**JunB proto-oncogene, AP-1 transcription factor subunit (JUNB), Chlorocebus sabaeus [A0A0D9SBW8]**

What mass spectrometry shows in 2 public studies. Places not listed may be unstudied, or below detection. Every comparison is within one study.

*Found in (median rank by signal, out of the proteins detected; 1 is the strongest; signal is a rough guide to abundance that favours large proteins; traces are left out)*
- Vero E6 cells (Chlorocebus sabaeus with Severe acute respiratory syndrome coronavirus 2): #2200 of 4300 (1 study)
- COS-7 cells: #3100 of 7900 (1 study)
- Vero E6 cells: #2700 of 4000 (1 study)